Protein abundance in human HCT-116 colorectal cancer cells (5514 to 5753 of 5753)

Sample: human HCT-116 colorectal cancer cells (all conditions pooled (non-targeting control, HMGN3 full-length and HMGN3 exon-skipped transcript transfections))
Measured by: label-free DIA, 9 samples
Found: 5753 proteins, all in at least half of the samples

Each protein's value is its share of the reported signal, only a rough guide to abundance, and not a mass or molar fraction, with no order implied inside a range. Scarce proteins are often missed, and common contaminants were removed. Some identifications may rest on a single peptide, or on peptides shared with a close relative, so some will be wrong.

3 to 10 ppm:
AGGF1 (Angiogenic factor with G patch and FHA domains 1)
AGTPBP1 (Cytosolic carboxypeptidase 1)
AIG1 (Androgen-induced gene 1 protein)
AMMECR1L (AMMECR1-like protein)
AP1AR (AP-1 complex-associated regulatory protein)
AP5B1 (AP-5 complex subunit beta-1)
ARFRP1 (ADP-ribosylation factor-related protein 1)
ASB6 (Ankyrin repeat and SOCS box protein 6)
ATF6 (Cyclic AMP-dependent transcription factor ATF-6 alpha)
ATG101 (Autophagy-related protein 101)
B4GALT3 (Beta-1,4-galactosyltransferase 3)
BMPR1A (Bone morphogenetic protein receptor type-1A)
CABIN1 (Calcineurin-binding protein cabin-1)
CC2D1B (Coiled-coil and C2 domain-containing protein 1B)
CCSER2 (Serine-rich coiled-coil domain-containing protein 2)
CDC25B (M-phase inducer phosphatase 2)
CENPU (Centromere protein U)
CEP135 (Centrosomal protein of 135 kDa)
CEP76 (Centrosomal protein of 76 kDa)
CFAP36 (Cilia- and flagella-associated protein 36)
CFAP410 (Cilia- and flagella-associated protein 410)
CHPF (Chondroitin sulfate synthase 2)
CISD3 (CDGSH iron-sulfur domain-containing protein 3, mitochondrial)
CNOT4 (CCR4-NOT transcription complex subunit 4)
CTNNAL1 (Alpha-catulin)
CYB561 (Transmembrane ascorbate-dependent reductase CYB561)
DCAF10 (DDB1- and CUL4-associated factor 10)
DCAF15 (DDB1- and CUL4-associated factor 15)
DDX19B (ATP-dependent RNA helicase DDX19B)
DDX59 (Probable ATP-dependent RNA helicase DDX59)
DECR2 (Peroxisomal 2,4-dienoyl-CoA reductase [(3E)-enoyl-CoA-producing])
DLG3 (Disks large homolog 3)
DNAJB9 (DnaJ homolog subfamily B member 9)
DNAJC21 (DnaJ homolog subfamily C member 21)
DNAL1 (Dynein axonemal light chain 1)
DUSP9 (Dual specificity protein phosphatase 9)
ELF2 (ETS-related transcription factor Elf-2)
EPHA1 (Ephrin type-A receptor 1)
ERO1B (ERO1-like protein beta)
EXT2 (Exostosin-2)
FAM111A (Serine protease FAM111A)
FAM89B (Leucine repeat adapter protein 25)
FANCE (Fanconi anemia group E protein)
FANCG (Fanconi anemia group G protein)
FNBP1 (Formin-binding protein 1)
FNDC3B (Fibronectin type III domain-containing protein 3B)
FOXJ3 (Forkhead box protein J3)
FPGS (Folylpolyglutamate synthase, mitochondrial)
FRAS1 (Extracellular matrix organizing protein FRAS1)
GALNT5 (Polypeptide N-acetylgalactosaminyltransferase 5)
GAS2L1 (GAS2-like protein 1)
GAS6 (Growth arrest-specific protein 6)
GHDC (GH3 domain-containing protein)
GNPTAB (N-acetylglucosamine-1-phosphotransferase subunits alpha/beta)
HDDC3 (Guanosine-3',5'-bis(diphosphate) 3'-pyrophosphohydrolase MESH1)
HMG20B (SWI/SNF-related matrix-associated actin-dependent regulator of chromatin subfamily E member 1-related)
HSCB (Iron-sulfur cluster co-chaperone protein HscB)
HUS1 (Checkpoint protein HUS1)
INPP5K (Inositol polyphosphate 5-phosphatase K)
INSR (Insulin receptor)
KANSL1 (KAT8 regulatory NSL complex subunit 1)
KDM5A (Lysine-specific demethylase 5A)
KDM6A (Lysine-specific demethylase 6A)
KNL1 (Outer kinetochore KNL1 complex subunit KNL1)
KYAT1 (Kynurenine--oxoglutarate transaminase 1)
LARP1B (La-related protein 1B)
LDLRAP1 (Low density lipoprotein receptor adapter protein 1)
LMTK2 (Serine/threonine-protein kinase LMTK2)
LPGAT1 (Acyl-CoA:lysophosphatidylglycerol acyltransferase 1)
MBLAC2 (Acyl-coenzyme A thioesterase MBLAC2)
MED31 (Mediator of RNA polymerase II transcription subunit 31)
MFSD1 (Lysosomal dipeptide transporter MFSD1)
MFSD5 (Molybdate-anion transporter)
MID1IP1 (Mid1-interacting protein 1)
MINPP1 (Multiple inositol polyphosphate phosphatase 1)
MOV10L1 (RNA helicase Mov10l1)
MPDU1 (Mannose-P-dolichol utilization defect 1 protein)
MRTFA (Myocardin-related transcription factor A)
MTG2 (Mitochondrial ribosome-associated GTPase 2)
MTR (Methionine synthase)
NAB1 (NGFI-A-binding protein 1)
NAF1 (H/ACA ribonucleoprotein complex non-core subunit NAF1)
NARF (Nuclear prelamin A recognition factor)
NEDD4L (E3 ubiquitin-protein ligase NEDD4-like)
NFATC2 (Nuclear factor of activated T-cells, cytoplasmic 2)
NHEJ1 (Non-homologous end-joining factor 1)
NKAPD1 (Uncharacterized protein NKAPD1)
NMT2 (Glycylpeptide N-tetradecanoyltransferase 2)
OARD1 (ADP-ribose glycohydrolase OARD1)
OFD1 (Centriole and centriolar satellite protein OFD1)
OXR1 (Oxidation resistance protein 1)
PAXIP1 (PAX-interacting protein 1)
PDCD7 (Programmed cell death protein 7)
PDE8A (High affinity cAMP-specific and IBMX-insensitive 3',5'-cyclic phosphodiesterase 8A)
PEAK1 (Inactive tyrosine-protein kinase PEAK1)
PI4KB (Phosphatidylinositol 4-kinase beta)
PICK1 (PRKCA-binding protein)
PJA2 (E3 ubiquitin-protein ligase Praja-2)
PLA2G4A (Cytosolic phospholipase A2)
PMM1 (Phosphomannomutase 1)
PNPLA2 (Patatin-like phospholipase domain-containing protein 2)
POC5 (Centrosomal protein POC5)
POGK (Pogo transposable element with KRAB domain)
POLE2 (DNA polymerase epsilon subunit 2)
PPM1D (Protein phosphatase 1D)
PTPN9 (Tyrosine-protein phosphatase non-receptor type 9)
RAB5IF (GEL complex subunit OPTI)
RABGEF1 (Rab5 GDP/GTP exchange factor)
RB1CC1 (RB1-inducible coiled-coil protein 1)
RBM41 (RNA-binding protein 41)
RBPMS2 (RNA-binding protein with multiple splicing 2)
RICTOR (Rapamycin-insensitive companion of mTOR)
RINL (Ras and Rab interactor-like protein)
RLIM (E3 ubiquitin-protein ligase RLIM)
RNF113A (E3 ubiquitin-protein ligase RNF113A)
RNF31 (E3 ubiquitin-protein ligase RNF31)
RPAIN (RPA-interacting protein)
SEMA6B (Semaphorin-6B)
SHROOM2 (Protein Shroom2)
SLC35A1 (CMP-sialic acid transporter)
SLC38A7 (Sodium-coupled neutral amino acid transporter 7)
SMARCA2 (SWI/SNF-related matrix-associated actin-dependent regulator of chromatin subfamily A member 2)
SMIM26 (Small integral membrane protein 26)
SNAPC4 (snRNA-activating protein complex subunit 4)
SPAG1 (Sperm-associated antigen 1)
SPTBN2 (Spectrin beta chain, non-erythrocytic 2)
STK35 (Serine/threonine-protein kinase 35)
STX2 (Syntaxin-2)
SUPT20H (Transcription factor SPT20 homolog)
SYNE4 (Nesprin-4)
SYNJ2 (Synaptojanin-2)
SYT1 (Synaptotagmin-1)
TADA1 (Transcriptional adapter 1)
TANGO6 (Transport and Golgi organization protein 6 homolog)
TBC1D2 (TBC1 domain family member 2A)
TEPSIN (AP-4 complex accessory subunit Tepsin)
TMBIM6 (Bax inhibitor 1)
TMEM200A (Transmembrane protein 200A)
TMEM50A (Transmembrane protein 50A)
TRAF2 (TNF receptor-associated factor 2)
TXNDC9 (Thioredoxin domain-containing protein 9)
UBE2E2 (Ubiquitin-conjugating enzyme E2 E2)
UBR3 (E3 ubiquitin-protein ligase UBR3)
UBTD2 (Ubiquitin domain-containing protein 2)
UBXN6 (UBX domain-containing protein 6)
UBXN8 (UBX domain-containing protein 8)
UEVLD (Ubiquitin-conjugating enzyme E2 variant 3)
UMAD1 (UBAP1-MVB12-associated (UMA)-domain containing protein 1)
UXS1 (UDP-glucuronic acid decarboxylase 1)
VPS41 (Vacuolar protein sorting-associated protein 41 homolog)
WASH6P (WAS protein family homolog 6)
WDR20 (WD repeat-containing protein 20)
WDR81 (WD repeat-containing protein 81)
XPO6 (Exportin-6)
ZC3H7A (Zinc finger CCCH domain-containing protein 7A)
ZC3H8 (Zinc finger CCCH domain-containing protein 8)
ZNF217 (Zinc finger protein 217)
ZNF318 (Zinc finger protein 318)
ZNF644 (Zinc finger protein 644)
ZNFX1 (NFX1-type zinc finger-containing protein 1)

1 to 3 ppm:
ADAM19 (Disintegrin and metalloproteinase domain-containing protein 19)
AMBRA1 (Activating molecule in BECN1-regulated autophagy protein 1)
AP3M2 (AP-3 complex subunit mu-2)
APH1A (Gamma-secretase subunit APH-1A)
ARHGAP27 (Rho GTPase-activating protein 27)
ARHGAP39 (Rho GTPase-activating protein 39)
ASRGL1 (Isoaspartyl peptidase/L-asparaginase)
B4GAT1 (Beta-1,4-glucuronyltransferase 1)
BICRA (BRD4-interacting chromatin-remodeling complex-associated protein)
BLMH (Bleomycin hydrolase)
BRD9 (Bromodomain-containing protein 9)
CA13 (Carbonic anhydrase 13)
CASZ1 (Zinc finger protein castor homolog 1)
CCDC85C (Coiled-coil domain-containing protein 85C)
CENPH (Centromere protein H)
DMAC2L (ATP synthase subunit s, mitochondrial)
DVL1 (Segment polarity protein dishevelled homolog DVL-1)
EXOC6 (Exocyst complex component 6)
FAM117B (Protein FAM117B)
GFPT2 (Glutamine--fructose-6-phosphate aminotransferase [isomerizing] 2)
GRAMD2B (GRAM domain-containing protein 2B)
GRB10 (Growth factor receptor-bound protein 10)
GSTCD (Glutathione S-transferase C-terminal domain-containing protein)
HLCS (Biotin--protein ligase)
IFIH1 (Interferon-induced helicase C domain-containing protein 1)
IRF6 (Interferon regulatory factor 6)
JMY (Junction-mediating and -regulatory protein)
KCTD10 (BTB/POZ domain-containing adapter for CUL3-mediated RhoA degradation protein 3)
KDM4C (Lysine-specific demethylase 4C)
L3MBTL2 (Lethal(3)malignant brain tumor-like protein 2)
LCP1 (Plastin-2)
LRIF1 (Ligand-dependent nuclear receptor-interacting factor 1)
LRRC8C (Volume-regulated anion channel subunit LRRC8C)
MADD (MAP kinase-activating death domain protein)
MAGED1 (Melanoma-associated antigen D1)
MAN1B1 (Endoplasmic reticulum mannosyl-oligosaccharide 1,2-alpha-mannosidase)
MDM4 (Protein Mdm4)
MED27 (Mediator of RNA polymerase II transcription subunit 27)
MED6 (Mediator of RNA polymerase II transcription subunit 6)
MEX3C (RNA-binding E3 ubiquitin-protein ligase MEX3C)
MEX3D (RNA-binding protein MEX3D)
MFSD8 (Major facilitator superfamily domain-containing protein 8)
MRNIP (MRN complex-interacting protein)
MUS81 (Structure-specific endonuclease subunit MUS81)
NEURL4 (Neuralized-like protein 4)
NHS (Actin remodeling regulator NHS)
NIBAN1 (Protein Niban 1)
PLCD1 (1-phosphatidylinositol 4,5-bisphosphate phosphodiesterase delta-1)
PNMA1 (Paraneoplastic antigen Ma1)
PRMT7 (Protein arginine N-methyltransferase 7)
RALGPS2 (Ras-specific guanine nucleotide-releasing factor RalGPS2)
RFTN1 (Raftlin)
RFWD3 (E3 ubiquitin-protein ligase RFWD3)
RPS6KB2 (Ribosomal protein S6 kinase beta-2)
RTN4RL2 (Reticulon-4 receptor-like 2)
RUFY3 (Protein RUFY3)
SAYSD1 (SAYSvFN domain-containing protein 1)
SCRN2 (Secernin-2)
SECISBP2L (Selenocysteine insertion sequence-binding protein 2-like)
SHB (SH2 domain-containing adapter protein B)
SLC38A9 (Neutral amino acid transporter 9)
SLC9A1 (Sodium/hydrogen exchanger 1)
SMG7 (Nonsense-mediated mRNA decay factor SMG7)
SNX16 (Sorting nexin-16)
STAT6 (Signal transducer and activator of transcription 6)
TMBIM4 (Protein lifeguard 4)
TNFRSF10C (Tumor necrosis factor receptor superfamily member 10C)
TOPBP1 (DNA topoisomerase 2-binding protein 1)
TPCN1 (Two pore channel protein 1)
TRIM38 (E3 ubiquitin-protein ligase TRIM38)
TRMT10A (tRNA methyltransferase 10 homolog A)
TTC37
USP4 (Ubiquitin carboxyl-terminal hydrolase 4)
VCAN (Versican core protein)
WASHC2C (WASH complex subunit 2C)
WDTC1 (WD and tetratricopeptide repeats protein 1)
WEE1 (Wee1-like protein kinase)
ZNF48 (Zinc finger protein 48)

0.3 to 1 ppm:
IQSEC2 (IQ motif and SEC7 domain-containing protein 2)
RELL1 (RELT-like protein 1)